# Arabidopsis thaliana PCMP-H66 Pentatricopeptide repeat-containing protein At2g15690, mitochondrial [Q9ZQE5]

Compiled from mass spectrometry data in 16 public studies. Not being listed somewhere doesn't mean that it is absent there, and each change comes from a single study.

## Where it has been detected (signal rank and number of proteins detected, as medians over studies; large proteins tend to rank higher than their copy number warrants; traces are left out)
  mature pollen — rank 950 of 3700 (1 study)
  cell suspension culture — rank 1200 of 4800 (1 study)
  cultured cells — rank 1800 of 3500 (3 studies, 1000 to 2700)
  seedling — rank 3300 of 6100 (5 studies, 2800 to 4600)
  whole plant — rank 3700 of 7700 (2 studies, 3300 to 4100)

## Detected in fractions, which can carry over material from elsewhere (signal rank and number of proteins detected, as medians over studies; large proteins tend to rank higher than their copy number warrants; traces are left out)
  cell suspension culture, soluble fraction — rank 1100 of 6000 (1 study)

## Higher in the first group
  ciaf1-1 mutant vs wild type Col-0 — leaves of mature rosette of Arabidopsis thaliana — 1.3× (n=2)
  imbibed (48 h) vs freshly harvested seeds, polysomal fraction — seeds of Arabidopsis thaliana accession Col-0 — 5.5× (n=3)
  lon1-1 mutant vs wild type Col-0 — 8-day-old dark-grown seedlings of Arabidopsis thaliana — 2× (n=3)

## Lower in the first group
  carbon starvation vs control with carbon — Arabidopsis thaliana Col-0 plants — 1.9× (n=4)
  carbon starvation vs control with carbon, in atg5 knockout — Arabidopsis thaliana plants — 1.6× (n=4)

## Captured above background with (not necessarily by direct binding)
  mtIF3-HA pull-down vs wild-type control pull-down — anti-HA pull-downs from mitochondria purified from Arabidopsis thaliana — 9.4× (n=2)